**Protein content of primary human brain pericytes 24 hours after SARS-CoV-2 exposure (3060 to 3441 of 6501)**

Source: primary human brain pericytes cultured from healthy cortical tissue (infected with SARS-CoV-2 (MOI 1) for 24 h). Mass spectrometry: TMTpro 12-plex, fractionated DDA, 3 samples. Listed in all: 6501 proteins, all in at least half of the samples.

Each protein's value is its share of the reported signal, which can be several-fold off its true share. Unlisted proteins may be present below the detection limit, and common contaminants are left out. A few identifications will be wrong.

3060. DENND4C (DENN domain-containing protein 4C); 38 ppm
3061. NUDT16 (U8 snoRNA-decapping enzyme); 38 ppm
3062. OSBPL9 (Oxysterol-binding protein-related protein 9); 38 ppm
3063. ABHD11 (sn-1-specific diacylglycerol lipase ABHD11); 38 ppm
3064. ZW10 (Centromere/kinetochore protein zw10 homolog); 38 ppm
3065. CSTF2T (Cleavage stimulation factor subunit 2 tau variant); 38 ppm
3066. ANKLE2 (Ankyrin repeat and LEM domain-containing protein 2); 38 ppm
3067. BRD8 (Bromodomain-containing protein 8); 38 ppm
3068. MIER1 (Mesoderm induction early response protein 1); 38 ppm
3069. AKT1 (RAC-alpha serine/threonine-protein kinase); 37 ppm
3070. MMAA (Methylmalonic aciduria type A protein, mitochondrial); 37 ppm
3071. TRAM2 (Translocating chain-associated membrane protein 2); 37 ppm
3072. OCRL (Inositol polyphosphate 5-phosphatase OCRL); 37 ppm
3073. GMPR2 (GMP reductase 2); 37 ppm
3074. PREPL (Prolyl endopeptidase-like); 37 ppm
3075. EOGT (EGF domain-specific O-linked N-acetylglucosamine transferase); 37 ppm
3076. UQCR10 (Cytochrome b-c1 complex subunit 9); 37 ppm
3077. WARS2 (Tryptophan--tRNA ligase, mitochondrial); 37 ppm
3078. HDHD2 (Haloacid dehalogenase-like hydrolase domain-containing protein 2); 37 ppm
3079. TMEM87A (Transmembrane protein 87A); 37 ppm
3080. LEO1 (RNA polymerase-associated protein LEO1); 37 ppm
3081. OTULIN (Ubiquitin thioesterase otulin); 37 ppm
3082. PTPRK (Receptor-type tyrosine-protein phosphatase kappa); 37 ppm
3083. ANAPC7 (Anaphase-promoting complex subunit 7); 37 ppm
3084. TBC1D2 (TBC1 domain family member 2A); 37 ppm
3085. TXNDC9 (Thioredoxin domain-containing protein 9); 37 ppm
3086. GGPS1 (Geranylgeranyl pyrophosphate synthase); 37 ppm
3087. CGGBP1 (CGG triplet repeat-binding protein 1); 37 ppm
3088. PNISR (Arginine/serine-rich protein PNISR); 37 ppm
3089. TUBGCP3 (Gamma-tubulin complex component 3); 37 ppm
3090. CUL3 (Cullin-3); 37 ppm
3091. DOCK5 (Dedicator of cytokinesis protein 5); 37 ppm
3092. MOB4 (MOB-like protein phocein); 37 ppm
3093. POLDIP2 (Polymerase delta-interacting protein 2); 37 ppm
3094. MFN1 (Mitofusin-1); 37 ppm
3095. SLC30A7 (Zinc transporter 7); 37 ppm
3096. LYRM7 (Complex III assembly factor LYRM7); 37 ppm
3097. BECN1 (Beclin-1); 37 ppm
3098. PSMF1 (Proteasome inhibitor PI31 subunit); 36 ppm
3099. LDLR (Low-density lipoprotein receptor); 36 ppm
3100. JAK1 (Tyrosine-protein kinase JAK1); 36 ppm
3101. KCTD3 (BTB/POZ domain-containing protein KCTD3); 36 ppm
3102. NMD3 (60S ribosomal export protein NMD3); 36 ppm
3103. RHOT1 (Mitochondrial Rho GTPase 1); 36 ppm
3104. SDSL (Serine dehydratase-like); 36 ppm
3105. SNF8 (Vacuolar-sorting protein SNF8); 36 ppm
3106. ZNFX1 (NFX1-type zinc finger-containing protein 1); 36 ppm
3107. SLC4A1AP (Kanadaptin); 36 ppm
3108. RNF31 (E3 ubiquitin-protein ligase RNF31); 36 ppm
3109. CERT1 (Ceramide transfer protein); 36 ppm
3110. UCK2 (Uridine-cytidine kinase 2); 36 ppm
3111. MRPL22 (Large ribosomal subunit protein uL22m); 36 ppm
3112. COQ9 (Ubiquinone biosynthesis protein COQ9, mitochondrial); 36 ppm
3113. TMEM33 (Transmembrane protein 33); 36 ppm
3114. RBM22 (Pre-mRNA-splicing factor RBM22); 36 ppm
3115. PHRF1 (PHD and RING finger domain-containing protein 1); 36 ppm
3116. SMNDC1 (Survival of motor neuron-related-splicing factor 30); 36 ppm
3117. GALNT1 (Polypeptide N-acetylgalactosaminyltransferase 1); 36 ppm
3118. CHMP6 (Charged multivesicular body protein 6); 36 ppm
3119. MOB1B (MOB kinase activator 1B); 36 ppm
3120. WDR77 (Methylosome protein WDR77); 36 ppm
3121. PKN1 (Serine/threonine-protein kinase N1); 36 ppm
3122. LSG1 (Large subunit GTPase 1 homolog); 36 ppm
3123. TXLNG (Gamma-taxilin); 36 ppm
3124. MYO5A (Unconventional myosin-Va); 36 ppm
3125. ARHGAP5 (Rho GTPase-activating protein 5); 36 ppm
3126. SETDB1 (Histone-lysine N-methyltransferase SETDB1); 36 ppm
3127. PPP2R5D (Serine/threonine-protein phosphatase 2A 56 kDa regulatory subunit delta isoform); 36 ppm
3128. GDAP1 (Ganglioside-induced differentiation-associated protein 1); 36 ppm
3129. SMARCB1 (SWI/SNF-related matrix-associated actin-dependent regulator of chromatin subfamily B member 1); 36 ppm
3130. GOLT1B (Vesicle transport protein GOT1B); 36 ppm
3131. MRPL23 (Large ribosomal subunit protein uL23m); 36 ppm
3132. CHMP4A (Charged multivesicular body protein 4a); 36 ppm
3133. SCO2 (Protein SCO2 homolog, mitochondrial); 35 ppm
3134. INTS4 (Integrator complex subunit 4); 35 ppm
3135. RMDN2 (Regulator of microtubule dynamics protein 2); 35 ppm
3136. STAMBP (STAM-binding protein); 35 ppm
3137. NCOA7 (Nuclear receptor coactivator 7); 35 ppm
3138. VAMP3 (Vesicle-associated membrane protein 3); 35 ppm
3139. AIDA (Axin interactor, dorsalization-associated protein); 35 ppm
3140. TMEM106B (Transmembrane protein 106B); 35 ppm
3141. ODR4 (Protein odr-4 homolog); 35 ppm
3142. RBBP5 (Retinoblastoma-binding protein 5); 35 ppm
3143. CCDC43 (Coiled-coil domain-containing protein 43); 35 ppm
3144. MSRA (Mitochondrial peptide methionine sulfoxide reductase); 35 ppm
3145. SBF1 (Myotubularin-related protein 5); 35 ppm
3146. SHARPIN (Sharpin); 35 ppm
3147. RCL1 (RNA 3'-terminal phosphate cyclase-like protein); 35 ppm
3148. MFSD10 (Major facilitator superfamily domain-containing protein 10); 35 ppm
3149. NIP7 (60S ribosome subunit biogenesis protein NIP7 homolog); 35 ppm
3150. BAX (Apoptosis regulator BAX); 35 ppm
3151. CPPED1 (Serine/threonine-protein phosphatase CPPED1); 35 ppm
3152. XPC (DNA repair protein complementing XP-C cells); 35 ppm
3153. CDK12 (Cyclin-dependent kinase 12); 35 ppm
3154. XAB2 (Pre-mRNA-splicing factor SYF1); 35 ppm
3155. POLR2C (DNA-directed RNA polymerase II subunit RPB3); 35 ppm
3156. NELFA (Negative elongation factor A); 35 ppm
3157. TCIRG1 (V-type proton ATPase 116 kDa subunit a 3); 35 ppm
3158. SNX17 (Sorting nexin-17); 35 ppm
3159. SCAMP2 (Secretory carrier-associated membrane protein 2); 35 ppm
3160. THOC5 (THO complex subunit 5); 35 ppm
3161. RBMS1 (RNA-binding motif, single-stranded-interacting protein 1); 35 ppm
3162. SCARB1 (Scavenger receptor class B member 1); 35 ppm
3163. ZNF512 (Zinc finger protein 512); 35 ppm
3164. KPNA4 (Importin subunit alpha-3); 35 ppm
3165. SLAIN2 (SLAIN motif-containing protein 2); 35 ppm
3166. ZC2HC1A (Zinc finger C2HC domain-containing protein 1A); 35 ppm
3167. MGME1 (Mitochondrial genome maintenance exonuclease 1); 35 ppm
3168. ARL1 (ADP-ribosylation factor-like protein 1); 35 ppm
3169. SMARCD2 (SWI/SNF-related matrix-associated actin-dependent regulator of chromatin subfamily D member 2); 34 ppm
3170. EFNB2 (Ephrin-B2); 34 ppm
3171. PPIE (Peptidyl-prolyl cis-trans isomerase E); 34 ppm
3172. TSPAN3 (Tetraspanin-3); 34 ppm
3173. NAXD (ATP-dependent (S)-NAD(P)H-hydrate dehydratase); 34 ppm
3174. MAN1B1 (Endoplasmic reticulum mannosyl-oligosaccharide 1,2-alpha-mannosidase); 34 ppm
3175. GSDME (Gasdermin-E); 34 ppm
3176. NCDN (Neurochondrin); 34 ppm
3177. FLAD1 (FAD synthase); 34 ppm
3178. TMEM11 (Transmembrane protein 11, mitochondrial); 34 ppm
3179. CC2D1B (Coiled-coil and C2 domain-containing protein 1B); 34 ppm
3180. ATG16L1 (Autophagy-related protein 16-1); 34 ppm
3181. EDEM3 (ER degradation-enhancing alpha-mannosidase-like protein 3); 34 ppm
3182. ABI2 (Abl interactor 2); 34 ppm
3183. CD58 (Lymphocyte function-associated antigen 3); 34 ppm
3184. CKB (Creatine kinase B-type); 34 ppm
3185. UTP18 (U3 small nucleolar RNA-associated protein 18 homolog); 34 ppm
3186. CYBC1 (Cytochrome b-245 chaperone 1); 34 ppm
3187. SUGP1 (SURP and G-patch domain-containing protein 1); 34 ppm
3188. AACS (Acetoacetyl-CoA synthetase); 34 ppm
3189. MTX3 (Metaxin-3); 34 ppm
3190. MICU1 (Calcium uptake protein 1, mitochondrial); 34 ppm
3191. P3H4 (Endoplasmic reticulum protein SC65); 34 ppm
3192. NUP35 (Nucleoporin NUP35); 34 ppm
3193. PTPRA (Receptor-type tyrosine-protein phosphatase alpha); 34 ppm
3194. ENOPH1 (Enolase-phosphatase E1); 34 ppm
3195. UBAP2 (Ubiquitin-associated protein 2); 34 ppm
3196. GNPDA2 (Glucosamine-6-phosphate deaminase 2); 34 ppm
3197. SNX8 (Sorting nexin-8); 34 ppm
3198. TRIO (Triple functional domain protein); 34 ppm
3199. MRPS18B (Small ribosomal subunit protein mS40); 34 ppm
3200. NGDN (Neuroguidin); 34 ppm
3201. MRTFB (Myocardin-related transcription factor B); 34 ppm
3202. GLT8D1 (Glycosyltransferase 8 domain-containing protein 1); 34 ppm
3203. MT-ATP6 (ATP synthase F(0) complex subunit a); 34 ppm
3204. SUMO4 (Small ubiquitin-related modifier 4); 34 ppm
3205. TJAP1 (Tight junction-associated protein 1); 34 ppm
3206. PGGT1B (Geranylgeranyl transferase type-1 subunit beta); 34 ppm
3207. DNAAF5 (Dynein axonemal assembly factor 5); 34 ppm
3208. PXDN (Peroxidasin homolog); 34 ppm
3209. ZC3H7A (Zinc finger CCCH domain-containing protein 7A); 34 ppm
3210. ZNF148 (Zinc finger protein 148); 34 ppm
3211. NPEPL1 (Probable aminopeptidase NPEPL1); 34 ppm
3212. NHP2 (H/ACA ribonucleoprotein complex subunit 2); 34 ppm
3213. ARMC10 (Armadillo repeat-containing protein 10); 34 ppm
3214. COL5A1 (Collagen alpha-1(V) chain); 34 ppm
3215. SPCS3 (Signal peptidase complex subunit 3); 34 ppm
3216. ATG5 (Autophagy protein 5); 34 ppm
3217. MBD2 (Methyl-CpG-binding domain protein 2); 34 ppm
3218. RETREG3 (Reticulophagy regulator 3); 34 ppm
3219. TIMP1 (Metalloproteinase inhibitor 1); 34 ppm
3220. LPCAT3 (Lysophospholipid acyltransferase 5); 33 ppm
3221. PTGR3 (Prostaglandin reductase 3); 33 ppm
3222. ANO10 (Anoctamin-10); 33 ppm
3223. PIK3C3 (Phosphatidylinositol 3-kinase catalytic subunit type 3); 33 ppm
3224. CWC22 (Pre-mRNA-splicing factor CWC22 homolog); 33 ppm
3225. CHLSN (Protein cholesin); 33 ppm
3226. MIEF1 (Mitochondrial ribosome and complex I assembly factor AltMIEF1); 33 ppm
3227. TIMMDC1 (Complex I assembly factor TIMMDC1, mitochondrial); 33 ppm
3228. PHIP (PH-interacting protein); 33 ppm
3229. GYS1 (Glycogen [starch] synthase, muscle); 33 ppm
3230. EXOSC2 (Exosome complex component RRP4); 33 ppm
3231. COG5 (Conserved oligomeric Golgi complex subunit 5); 33 ppm
3232. EMC2 (ER membrane protein complex subunit 2); 33 ppm
3233. SPRYD4 (SPRY domain-containing protein 4); 33 ppm
3234. TGFBR2 (TGF-beta receptor type-2); 33 ppm
3235. GTF2A1 (Transcription initiation factor IIA subunit 1); 33 ppm
3236. PTK2 (Focal adhesion kinase 1); 33 ppm
3237. CCDC134 (Coiled-coil domain-containing protein 134); 33 ppm
3238. CIAO1 (Probable cytosolic iron-sulfur protein assembly protein CIAO1); 33 ppm
3239. SETD7 (Histone-lysine N-methyltransferase SETD7); 33 ppm
3240. ABCD1 (ATP-binding cassette sub-family D member 1); 33 ppm
3241. TUT7 (Terminal uridylyltransferase 7); 33 ppm
3242. BTN3A3 (Butyrophilin subfamily 3 member A3); 33 ppm
3243. PIK3C2A (Phosphatidylinositol 4-phosphate 3-kinase C2 domain-containing subunit alpha); 33 ppm
3244. ZNF598 (E3 ubiquitin-protein ligase ZNF598); 33 ppm
3245. NUP188 (Nucleoporin NUP188); 33 ppm
3246. PDPK1 (3-phosphoinositide-dependent protein kinase 1); 33 ppm
3247. PRRC2B (Protein PRRC2B); 33 ppm
3248. BET1L (BET1-like protein); 33 ppm
3249. SCRN2 (Secernin-2); 33 ppm
3250. LMAN2L (VIP36-like protein); 33 ppm
3251. NMT2 (Glycylpeptide N-tetradecanoyltransferase 2); 33 ppm
3252. IRF2BP2 (Interferon regulatory factor 2-binding protein 2); 33 ppm
3253. CHMP1A (Charged multivesicular body protein 1a); 33 ppm
3254. GPATCH4 (G patch domain-containing protein 4); 33 ppm
3255. KIFBP (KIF-binding protein); 32 ppm
3256. RBM42 (RNA-binding protein 42); 32 ppm
3257. H3-3A (Histone H3.3); 32 ppm
3258. SYNE1 (Nesprin-1); 32 ppm
3259. CEP41 (Centrosomal protein of 41 kDa); 32 ppm
3260. TUBG1 (Tubulin gamma-1 chain); 32 ppm
3261. MED1 (Mediator of RNA polymerase II transcription subunit 1); 32 ppm
3262. SLC30A9 (Proton-coupled zinc antiporter SLC30A9, mitochondrial); 32 ppm
3263. CEMIP2 (Cell surface hyaluronidase CEMIP2); 32 ppm
3264. ADO (2-aminoethanethiol dioxygenase); 32 ppm
3265. LTBP2 (Latent-transforming growth factor beta-binding protein 2); 32 ppm
3266. ATP6V0A1 (V-type proton ATPase 116 kDa subunit a 1); 32 ppm
3267. CHPF2 (Chondroitin sulfate glucuronyltransferase); 32 ppm
3268. DDX56 (Probable ATP-dependent RNA helicase DDX56); 32 ppm
3269. TP53 (Cellular tumor antigen p53); 32 ppm
3270. SUPT4H1 (Transcription elongation factor SPT4); 32 ppm
3271. KIF13B (Kinesin-like protein KIF13B); 32 ppm
3272. MRPL21 (Large ribosomal subunit protein bL21m); 32 ppm
3273. PLGRKT (Plasminogen receptor (KT)); 32 ppm
3274. GAK (Cyclin-G-associated kinase); 32 ppm
3275. NEU1 (Sialidase-1); 32 ppm
3276. TTC9C (Tetratricopeptide repeat protein 9C); 32 ppm
3277. RIDA (2-iminobutanoate/2-iminopropanoate deaminase); 32 ppm
3278. UTP11 (Probable U3 small nucleolar RNA-associated protein 11); 32 ppm
3279. CASP3 (Caspase-3); 32 ppm
3280. SMARCA2 (SWI/SNF-related matrix-associated actin-dependent regulator of chromatin subfamily A member 2); 32 ppm
3281. AAGAB (Alpha- and gamma-adaptin-binding protein p34); 32 ppm
3282. METTL3 (N(6)-adenosine-methyltransferase catalytic subunit METTL3); 32 ppm
3283. INTS13 (Integrator complex subunit 13); 32 ppm
3284. CD276 (CD276 antigen); 32 ppm
3285. VAC14 (Protein VAC14 homolog); 32 ppm
3286. RBM12B (RNA-binding protein 12B); 32 ppm
3287. ISCA2 (Iron-sulfur cluster assembly 2 homolog, mitochondrial); 32 ppm
3288. SYPL1 (Synaptophysin-like protein 1); 32 ppm
3289. NBN (Nibrin); 32 ppm
3290. CPSF4 (Cleavage and polyadenylation specificity factor subunit 4); 32 ppm
3291. DHTKD1 (2-oxoadipate dehydrogenase complex component E1); 32 ppm
3292. VCPIP1 (Deubiquitinating protein VCPIP1); 32 ppm
3293. PTGR2 (Prostaglandin reductase 2); 32 ppm
3294. MRPL33 (Large ribosomal subunit protein bL33m); 32 ppm
3295. GNPAT (Dihydroxyacetone phosphate acyltransferase); 32 ppm
3296. STAG2 (Cohesin subunit SA-2); 32 ppm
3297. TFIP11 (Tuftelin-interacting protein 11); 32 ppm
3298. VPS41 (Vacuolar protein sorting-associated protein 41 homolog); 32 ppm
3299. DRAP1 (Dr1-associated corepressor); 32 ppm
3300. TOM1L2 (TOM1-like protein 2); 31 ppm
3301. GGT7 (Glutathione hydrolase 7); 31 ppm
3302. POP1 (Ribonucleases P/MRP protein subunit POP1); 31 ppm
3303. COG3 (Conserved oligomeric Golgi complex subunit 3); 31 ppm
3304. NCK1 (SH2/SH3 adapter protein NCK1); 31 ppm
3305. QSOX2 (Sulfhydryl oxidase 2); 31 ppm
3306. TMEM63B (Mechanosensitive cation channel TMEM63B); 31 ppm
3307. MTIF2 (Translation initiation factor IF-2, mitochondrial); 31 ppm
3308. HDHD3 (Haloacid dehalogenase-like hydrolase domain-containing protein 3); 31 ppm
3309. PRPF38B (Pre-mRNA-splicing factor 38B); 31 ppm
3310. NSMCE3 (Non-structural maintenance of chromosomes element 3 homolog); 31 ppm
3311. EPB41 (Protein 4.1); 31 ppm
3312. STX10 (Syntaxin-10); 31 ppm
3313. MAP7D3 (MAP7 domain-containing protein 3); 31 ppm
3314. RWDD4 (RWD domain-containing protein 4); 31 ppm
3315. SLC12A4 (Solute carrier family 12 member 4); 31 ppm
3316. SH3BP1 (SH3 domain-binding protein 1); 31 ppm
3317. SYF2 (Pre-mRNA-splicing factor SYF2); 31 ppm
3318. MLLT1 (Protein ENL); 31 ppm
3319. ARHGEF17 (Rho guanine nucleotide exchange factor 17); 31 ppm
3320. DPF2 (Zinc finger protein ubi-d4); 31 ppm
3321. PYCR1 (Pyrroline-5-carboxylate reductase 1, mitochondrial); 31 ppm
3322. ALAD (Delta-aminolevulinic acid dehydratase); 31 ppm
3323. GOLPH3L (Golgi phosphoprotein 3-like); 31 ppm
3324. S1PR3 (Sphingosine 1-phosphate receptor 3); 31 ppm
3325. RAB11B (Ras-related protein Rab-11B); 31 ppm
3326. UPF2 (Regulator of nonsense transcripts 2); 31 ppm
3327. TMX2 (Thioredoxin-related transmembrane protein 2); 31 ppm
3328. RAB24 (Ras-related protein Rab-24); 31 ppm
3329. TAPBPL (Tapasin-related protein); 31 ppm
3330. COX7C (Cytochrome c oxidase subunit 7C, mitochondrial); 31 ppm
3331. AVEN (Cell death regulator Aven); 31 ppm
3332. RABAC1 (Prenylated Rab acceptor protein 1); 31 ppm
3333. TTC4 (Tetratricopeptide repeat protein 4); 31 ppm
3334. SPPL2A (Signal peptide peptidase-like 2A); 31 ppm
3335. USP24 (Ubiquitin carboxyl-terminal hydrolase 24); 31 ppm
3336. COMMD10 (COMM domain-containing protein 10); 31 ppm
3337. AGTRAP (Type-1 angiotensin II receptor-associated protein); 31 ppm
3338. MAP1A (Microtubule-associated protein 1A); 31 ppm
3339. SLC35F6 (Solute carrier family 35 member F6); 31 ppm
3340. SLC16A1 (Monocarboxylate transporter 1); 31 ppm
3341. CARD19 (Caspase recruitment domain-containing protein 19); 31 ppm
3342. RAB9A (Ras-related protein Rab-9A); 31 ppm
3343. OXR1 (Oxidation resistance protein 1); 31 ppm
3344. DDX10 (Probable ATP-dependent RNA helicase DDX10); 30 ppm
3345. PAM (Peptidyl-glycine alpha-amidating monooxygenase); 30 ppm
3346. PRNP (Major prion protein); 30 ppm
3347. CENPB (Major centromere autoantigen B); 30 ppm
3348. DNAJC17 (DnaJ homolog subfamily C member 17); 30 ppm
3349. GPX4 (Phospholipid hydroperoxide glutathione peroxidase GPX4); 30 ppm
3350. DNTTIP1 (Deoxynucleotidyltransferase terminal-interacting protein 1); 30 ppm
3351. SPC25 (Kinetochore protein Spc25); 30 ppm
3352. RACGAP1 (Rac GTPase-activating protein 1); 30 ppm
3353. TAB1 (TGF-beta-activated kinase 1 and MAP3K7-binding protein 1); 30 ppm
3354. NDUFA11 (NADH dehydrogenase [ubiquinone] 1 alpha subcomplex subunit 11); 30 ppm
3355. NOL10 (Nucleolar protein 10); 30 ppm
3356. FOXC2 (Forkhead box protein C2); 30 ppm
3357. CREB1 (Cyclic AMP-responsive element-binding protein 1); 30 ppm
3358. SCAF11 (Protein SCAF11); 30 ppm
3359. STAG1 (Cohesin subunit SA-1); 30 ppm
3360. COMMD9 (COMM domain-containing protein 9); 30 ppm
3361. PCDH18 (Protocadherin-18); 30 ppm
3362. CTBP2 (C-terminal-binding protein 2); 30 ppm
3363. UGGT2 (UDP-glucose:glycoprotein glucosyltransferase 2); 30 ppm
3364. BID (BH3-interacting domain death agonist); 30 ppm
3365. LMBRD1 (Lysosomal cobalamin transport escort protein LMBD1); 30 ppm
3366. SPIN1 (Spindlin-1); 30 ppm
3367. RHOB (Rho-related GTP-binding protein RhoB); 30 ppm
3368. VMA12 (Vacuolar ATPase assembly protein VMA12); 30 ppm
3369. LYPD3 (Ly6/PLAUR domain-containing protein 3); 30 ppm
3370. SCFD2 (Sec1 family domain-containing protein 2); 30 ppm
3371. CDC27 (Cell division cycle protein 27 homolog); 30 ppm
3372. TMT1B (Thiol S-methyltransferase TMT1B); 30 ppm
3373. PPP1R21 (Protein phosphatase 1 regulatory subunit 21); 30 ppm
3374. NEK2 (Serine/threonine-protein kinase Nek2); 30 ppm
3375. COMMD2 (COMM domain-containing protein 2); 30 ppm
3376. KCNAB2 (Voltage-gated potassium channel subunit beta-2); 30 ppm
3377. PLXNA2 (Plexin-A2); 30 ppm
3378. UTP4 (U3 small nucleolar RNA-associated protein 4 homolog); 30 ppm
3379. LYRM4 (LYR motif-containing protein 4); 30 ppm
3380. POLR2M (DNA-directed RNA polymerase II subunit GRINL1A); 30 ppm
3381. UBE2S (Ubiquitin-conjugating enzyme E2 S); 30 ppm
3382. MNAT1 (CDK-activating kinase assembly factor MAT1); 30 ppm
3383. MRPS12 (Small ribosomal subunit protein uS12m); 30 ppm
3384. SMARCA1 (SWI/SNF-related matrix-associated actin-dependent regulator of chromatin subfamily A member 1); 30 ppm
3385. BIRC6 (Dual E2 ubiquitin-conjugating enzyme/E3 ubiquitin-protein ligase BIRC6); 30 ppm
3386. NRBP1 (Nuclear receptor-binding protein); 30 ppm
3387. PPP2R5E (Serine/threonine-protein phosphatase 2A 56 kDa regulatory subunit epsilon isoform); 30 ppm
3388. SYVN1 (E3 ubiquitin-protein ligase synoviolin); 30 ppm
3389. UBE3C (Ubiquitin-protein ligase E3C); 30 ppm
3390. PACS1 (Phosphofurin acidic cluster sorting protein 1); 30 ppm
3391. MAD2L1 (Mitotic spindle assembly checkpoint protein MAD2A); 30 ppm
3392. PRPS2 (Ribose-phosphate pyrophosphokinase 2); 30 ppm
3393. SNX15 (Sorting nexin-15); 30 ppm
3394. CNOT9 (CCR4-NOT transcription complex subunit 9); 30 ppm
3395. DENND10 (DENN domain-containing protein 10); 29 ppm
3396. THTPA (Thiamine-triphosphatase); 29 ppm
3397. LAMTOR3 (Ragulator complex protein LAMTOR3); 29 ppm
3398. C19orf53 (Leydig cell tumor 10 kDa protein homolog); 29 ppm
3399. CHCHD2 (Coiled-coil-helix-coiled-coil-helix domain-containing protein 2); 29 ppm
3400. NACC1 (Nucleus accumbens-associated protein 1); 29 ppm
3401. CNOT2 (CCR4-NOT transcription complex subunit 2); 29 ppm
3402. TRIM38 (E3 ubiquitin-protein ligase TRIM38); 29 ppm
3403. MACROH2A2 (Core histone macro-H2A.2); 29 ppm
3404. ANLN (Anillin); 29 ppm
3405. EHBP1L1 (EH domain-binding protein 1-like protein 1); 29 ppm
3406. MRPL55 (Large ribosomal subunit protein mL55); 29 ppm
3407. PCBD1 (Pterin-4-alpha-carbinolamine dehydratase); 29 ppm
3408. CFAP298 (Cilia- and flagella-associated protein 298); 29 ppm
3409. RABL3 (Rab-like protein 3); 29 ppm
3410. CISD3 (CDGSH iron-sulfur domain-containing protein 3, mitochondrial); 29 ppm
3411. FAM120B (Constitutive coactivator of peroxisome proliferator-activated receptor gamma); 29 ppm
3412. ARL2 (ADP-ribosylation factor-like protein 2); 29 ppm
3413. MYH14 (Myosin-14); 29 ppm
3414. MRPL32 (Large ribosomal subunit protein bL32m); 29 ppm
3415. MAP3K20 (Mitogen-activated protein kinase kinase kinase 20); 29 ppm
3416. PPP2CA (Serine/threonine-protein phosphatase 2A catalytic subunit alpha isoform); 29 ppm
3417. TMX4 (Thioredoxin-related transmembrane protein 4); 29 ppm
3418. AP2S1 (AP-2 complex subunit sigma); 29 ppm
3419. FAM177A1 (Protein FAM177A1); 29 ppm
3420. TRMT5 (tRNA (guanine(37)-N(1))-methyltransferase); 29 ppm
3421. C11orf98 (Uncharacterized protein C11orf98); 29 ppm
3422. MORF4L1 (Mortality factor 4-like protein 1); 29 ppm
3423. LCLAT1 (Lysocardiolipin acyltransferase 1); 29 ppm
3424. YIPF5 (Protein YIPF5); 29 ppm
3425. PNO1 (RNA-binding protein PNO1); 29 ppm
3426. SNRPE (Small nuclear ribonucleoprotein E); 29 ppm
3427. CDKN2AIP (CDKN2A-interacting protein); 29 ppm
3428. WAPL (Wings apart-like protein homolog); 29 ppm
3429. TTC39C (Tetratricopeptide repeat protein 39C); 29 ppm
3430. POLR1A (DNA-directed RNA polymerase I subunit RPA1); 29 ppm
3431. FOXP1 (Forkhead box protein P1); 29 ppm
3432. EXD2 (Exonuclease 3'-5' domain-containing protein 2); 29 ppm
3433. TGOLN2 (Trans-Golgi network integral membrane protein 2); 29 ppm
3434. BANF1 (Barrier-to-autointegration factor); 29 ppm
3435. RFC5 (Replication factor C subunit 5); 29 ppm
3436. F11R (Junctional adhesion molecule A); 29 ppm
3437. POGLUT3 (Protein O-glucosyltransferase 3); 29 ppm
3438. PARP10 (Protein mono-ADP-ribosyltransferase PARP10); 29 ppm
3439. KCMF1 (E3 ubiquitin-protein ligase KCMF1); 29 ppm
3440. TOR4A (Torsin-4A); 29 ppm
3441. STRA6 (Receptor for retinol uptake STRA6); 29 ppm